**Arabidopsis thaliana ECI3, Enoyl-CoA delta isomerase 3**

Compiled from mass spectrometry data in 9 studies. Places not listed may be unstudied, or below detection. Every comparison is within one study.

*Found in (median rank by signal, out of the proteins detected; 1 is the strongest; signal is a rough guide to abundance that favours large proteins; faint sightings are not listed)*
seedling [rank 2400 of 6100 (5 studies, 2000 to 4200)]
whole plant [rank 3600 of 7700 (2 studies, 3000 to 4200)]

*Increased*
seeds of Arabidopsis thaliana accession Col-0 | imbibed (48 h) vs after-ripened seeds, monosomal fraction | quantified only in Col IM mono (n=3)

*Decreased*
seeds of Arabidopsis thaliana accession Cvi-0 vs seeds of Arabidopsis thaliana accession Col-0 | Cvi-0 vs Col-0, imbibed seeds, monosomal fraction | 4.8x (n=3)
seeds of Arabidopsis thaliana accession Cvi-0 vs seeds of Arabidopsis thaliana accession Col-0 | Cvi-0 vs Col-0, imbibed seeds, polysomal fraction | 7.9x (n=3)
whole seedlings of Arabidopsis thaliana Col-0 grown 3 days in the dark | 96 h white light vs 0 h (etiolated) | 5.1x (n=3)